Title: SLC25A23 (Mitochondrial adenyl nucleotide antiporter SLC25A23) in Homo sapiens

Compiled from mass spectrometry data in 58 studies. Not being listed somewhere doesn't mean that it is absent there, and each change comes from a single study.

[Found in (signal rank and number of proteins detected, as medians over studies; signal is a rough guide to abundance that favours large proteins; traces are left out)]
- LGG275 astrocytoma cells; no. 690 of 5300 (1 study)
- CA1 region of hippocampus; no. 1000 of 5300 (1 study)
- temporal cortex; no. 1400 of 4800 (2 studies, 1400 to 1500)
- white matter; no. 1900 of 6900 (1 study)
- thoracic aorta; no. 1900 of 6800 (1 study)
- perirhinal cortex; no. 1700 of 4900 (1 study)
- dentate gyrus; no. 1700 of 4900 (1 study)
- prefrontal cortex; no. 2300 of 8500 (1 study)
- entorhinal cortex; no. 2000 of 4800 (1 study)
- brainstem; no. 1800 of 4000 (1 study)
- substantia nigra; no. 2000 of 5000 (2 studies)
- heart; no. 1700 of 3500 (2 studies, 1500 to 1900)
- endometrium; no. 1900 of 4000 (1 study)
- skin tumor; no. 2600 of 6500 (1 study)
- temporal artery; no. 2200 of 4200 (1 study)
- RCC4 cells; no. 2700 of 6300 (1 study)
- adrenal gland; no. 2000 of 3600 (1 study)
- cerebral cortex; no. 2700 of 5600 (3 studies, 1700 to 3600)
- hippocampus; no. 2600 of 4800 (3 studies, 980 to 2900)
- occipital artery; no. 2500 of 4200 (1 study)
- iPSC-derived cardioids; no. 2600 of 4600 (1 study)
- olfactory bulb; no. 2300 of 3300 (1 study)
- iPSC-derived neurons; no. 3600 of 7600 (2 studies, 3500 to 3700)
- HLE-B3 cells; no. 2800 of 4600 (1 study)
- cerebellum; no. 2600 of 3900 (1 study)
- iPSC-derived cardiomyocytes; no. 4400 of 11000 (1 study)
- kidney; no. 3500 of 6400 (1 study)
- retinal pigment epithelium; no. 3900 of 7100 (1 study)
- proximal tubular epithelial cells; no. 3900 of 6400 (1 study)
- NCI-H660 cells; no. 5100 of 9500 (1 study)
- kidney tubular epithelial cells; no. 5100 of 9200 (1 study)
- intestinal organoid monolayers (Homo sapiens with microbial community); no. 4300 of 6300 (1 study)
- valve interstitial cells; no. 4800 of 7600 (1 study)
- CD4+ T cells; no. 4800 of 7700 (1 study)
- mammary xenograft tumor (Homo sapiens with Mus musculus); no. 5100 of 8300 (1 study)
- prostate cancer organoids; no. 4700 of 7100 (1 study)
- melanoma; no. 5000 of 7300 (1 study)
- Huh7 cells; no. 5200 of 7600 (1 study)
- Huh7 cells (Homo sapiens with Severe acute respiratory syndrome coronavirus 2); no. 5300 of 7600 (1 study)
- LNCaP cells; no. 5700 of 8800 (1 study)
- D283 Med cells; no. 6500 of 9600 (1 study)

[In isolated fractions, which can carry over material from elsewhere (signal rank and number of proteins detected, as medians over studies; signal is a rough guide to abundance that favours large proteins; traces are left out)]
- HEK293T cells, mitochondria; no. 640 of 2700 (1 study)

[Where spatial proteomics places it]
- mitochondrion; NCI-H1975 cells, NCI-H2009 cells, iNeurons

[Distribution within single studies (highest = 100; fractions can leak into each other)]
- HCC1419 cells 100, MDA-MB-157 cells 86, HCC1143 cells 77, BT-20 cells 69, down to HCC38 cells 50

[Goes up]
- 10-week cortical organoids differentiated from human induced pluripotent stem cells vs human induced pluripotent stem cells (UCLiOO017-A-1 line); cortical organoids (IDMA medium) vs undifferentiated iPSCs: quantified only in IDMA organoid (n=3)
- 10-week cortical organoids differentiated from human induced pluripotent stem cells vs human induced pluripotent stem cells (UCLiOO017-A-1 line); cortical organoids (BrainPhys medium) vs undifferentiated iPSCs: quantified only in BrainPhys organoid (n=3)
- human HEK293 wild-type cells; hypoxia (1% O2, 1 week) vs normoxia (21% O2): 1.7-fold (n=3)
- human HEK293T cells; chronic heat stress 39 °C for 4 days vs 37 °C, wild type: 2.1-fold (n=3)
- human HEK293T cells; chronic heat stress 39 °C for 1 day vs 37 °C, Hsp90α knockout: 2.2-fold (n=3)
- human HEK293T cells; chronic heat stress 39 °C for 4 days vs 37 °C, Hsp90α knockout: 2.8-fold (n=3)
- human JMSU1 bladder cancer cells; erdafitinib-resistant vs parental: quantified only in resistant (n=3)
- liver tissue of adults; autoimmune hepatitis vs metabolic dysfunction-associated steatotic liver disease: 1.8-fold (n=15)
- human LNCaP prostate cancer cells vs human RWPE-1 benign prostate epithelial cells; LNCaP prostate cancer cells vs benign RWPE-1 cells, both in MEM: 1.8-fold (n=3)
- human PC3 prostate cancer cells vs human RWPE-1 benign prostate epithelial cells; PC3 prostate cancer cells vs benign RWPE-1 cells, both in MEM: 1.5-fold (n=3)
- human SU-DHL-6 diffuse large B cell lymphoma cells; DOT1L inhibitor plus EZH2 inhibitor vs DMSO: 1.5-fold (n=4)

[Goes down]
- surgically resected breast tissue from patients with triple-negative breast cancer; triple-negative breast tumor vs matched adjacent non-tumor tissue: 2-fold (n=9)
- membrane proteins from human lung adenocarcinoma cell lines; CL1-5 cell line vs CL1-0 cell line: quantified only in CL1-0 (n=3)
- human OCI-Ly18 diffuse large B cell lymphoma cells; DOT1L inhibitor plus EZH2 inhibitor vs DMSO: 1.8-fold (n=4)
- human induced pluripotent stem cell-derived retinal pigment epithelium monolayers; 48 h after enzymatic dissociation vs undissociated monolayer: 1.4-fold (n=3)
- in vitro differentiated human SGBS adipocytes; 10 µM TBBPA vs DMSO (8 days): 1.7-fold (n=4)

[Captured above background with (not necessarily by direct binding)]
- anti-FLAG pull-downs from human HaCaT keratinocytes expressing FLAG-tagged dengue virus envelope protein; wild-type envelope pull-down vs control pull-down: quantified only in HaCaT WT E (n=3)
- anti-His pull-downs from human HEK293T Flp-In T-REx cells after DSP cross-linking and digitonin lysis; AFG3L2-His pull-down vs cells without His-tagged bait: 14-fold (n=4)
- anti-His pull-downs from human HEK293T Flp-In T-REx cells after DSP cross-linking and digitonin lysis; AFG3L2 E408Q-His pull-down vs cells without His-tagged bait: 9-fold (n=4)
- anti-FLAG pull-downs from human Huh7 cells expressing FLAG-tagged dengue virus envelope protein; wild-type envelope pull-down vs control pull-down: quantified only in Huh7 WT E (n=3)
- anti-FLAG pull-downs from human Huh7 cells expressing FLAG-tagged dengue virus envelope protein; E273T envelope pull-down vs control pull-down: quantified only in Huh7 E273T (n=3)

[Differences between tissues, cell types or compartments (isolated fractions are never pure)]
- extracellular vesicles isolated by density gradient from postmortem brain tissue of individuals with Alzheimer's disease; density fraction 7 (mitochondria-enriched EVs) vs fraction 4 (endo-lysosomal-enriched EVs): 3.4-fold higher (n=8)
- Homo sapiens CD4+ T cells; membrane/organelle fraction vs cytosol, resting cells: 2.3-fold higher (n=3)
- extracellular vesicles from human MDA-MB-231 breast cancer cells; MoVes vs small EVs: 4.7-fold higher (n=3)